rimP (Ribosome maturation factor RimP) in Pseudomonas aeruginosa

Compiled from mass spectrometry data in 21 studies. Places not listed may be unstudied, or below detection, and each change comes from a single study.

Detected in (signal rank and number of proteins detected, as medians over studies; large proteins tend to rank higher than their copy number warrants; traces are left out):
- intracellular in epithelial cells (Pseudomonas aeruginosa with Homo sapiens) [no. 1000 of 4200 (1 study)]
- cultured cells (Pseudomonas aeruginosa with Pseudomonas phage phiKZ) [no. 890 of 3000 (2 studies, 840 to 940)]
- cultured cells [no. 1300 of 2700 (17 studies, middle half 800 to 1400)]

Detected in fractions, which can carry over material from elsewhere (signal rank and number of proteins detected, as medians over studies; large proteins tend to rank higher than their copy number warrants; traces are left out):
- cultured cells, soluble fraction [no. 490 of 2200 (1 study)]
- cultured cells, extracellular vesicles [no. 520 of 1800 (1 study)]

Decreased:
- Pseudomonas aeruginosa clinical isolate LESB58 grown in cation-adjusted Mueller-Hinton broth; carbenicillin (4 h) vs untreated 4 h control: 1.7× (n=4)
- Pseudomonas aeruginosa PA14 liquid cultures; 6 h vs 1 h of growth: 3× (n=4)
- Pseudomonas aeruginosa PA14 liquid cultures; 10 h vs 1 h of growth: 6.1× (n=4)